## 3-hydroxyisobutyryl-CoA hydrolase, mitochondrial (hach-1) in Caenorhabditis elegans [Q19278]

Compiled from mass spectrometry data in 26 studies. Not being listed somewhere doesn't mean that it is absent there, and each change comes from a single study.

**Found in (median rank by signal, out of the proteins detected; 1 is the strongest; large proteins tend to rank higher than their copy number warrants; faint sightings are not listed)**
intestine [#150 of 2100 (1 study)]
whole animal [#270 of 4700 (4 studies, 180 to 370)]
whole organism [#330 of 4500 (5 studies, 180 to 400)]
young adult [#310 of 3000 (4 studies, 180 to 970)]
whole body [#320 of 3000 (6 studies, 170 to 1300)]
adult worm [#400 of 2100 (1 study)]
gonad [#480 of 2500 (1 study)]
L4 larva [#990 of 1700 (1 study)]
whole worm [#950 of 1400 (1 study)]
embryo [#1300 of 1900 (1 study)]

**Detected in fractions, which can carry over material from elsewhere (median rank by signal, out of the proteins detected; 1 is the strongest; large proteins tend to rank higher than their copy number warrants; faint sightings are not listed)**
whole animal, insoluble fraction [#330 of 3900 (1 study)]
whole animal, polysomes [#400 of 2900 (1 study)]
whole-animal lysate, soluble fraction [#480 of 4000 (1 study)]
whole-animal lysate, insoluble fraction [#460 of 2700 (1 study)]

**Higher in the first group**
added Sip1 vs no added chaperone — insoluble fraction of lysate from non-synchronized hsp-17 deletion Caenorhabditis elegans heated at 37 °C — 2.1x (n=4)

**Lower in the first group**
adult day 10 vs adult day 1 — single whole adult Caenorhabditis elegans worms — 2.3x (n=10)
adult day 10 vs adult day 5 — single whole adult Caenorhabditis elegans worms — 2.1x (n=10)
day 6 vs day 0, wild type — insoluble protein aggregates from Caenorhabditis elegans — 2.2x (n=3)
ufd-3 mutant vs wild type — whole Caenorhabditis elegans worms — 2.1x (n=3)
day 5 vs day 1 of adulthood, wild type — whole adult C. elegans worms — 2.3x (n=4)
day 15 vs day 1 of adulthood, wild type — whole adult C. elegans worms — 2.2x (n=4)
vhl-1(ok161) mutant vs wild type — young adult Caenorhabditis elegans worms — 1.8x (n=3)

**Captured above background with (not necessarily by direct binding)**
GCN-1 pull-down vs N2 control — GFP-Trap pull-downs from Caenorhabditis elegans — 6.8x (n=3)

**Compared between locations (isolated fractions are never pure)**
gonad vs intestine, single-worm tissue — Caenorhabditis elegans — 6.3x lower (n=6)
gonad vs intestine, tissue pooled from five worms — Caenorhabditis elegans — 4.9x lower (n=4)
gonad vs intestine — Caenorhabditis elegans — 10x lower (n=3)